Glycine max GLYMA_10G220100 (Ras-related protein Rab7)

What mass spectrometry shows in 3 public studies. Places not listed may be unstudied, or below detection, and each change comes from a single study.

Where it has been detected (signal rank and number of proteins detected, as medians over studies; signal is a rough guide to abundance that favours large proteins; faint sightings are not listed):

leaf: rank 770 of 7200 (1 study)
root: rank 1800 of 5500 (1 study)
radicle: rank 1800 of 3100 (1 study)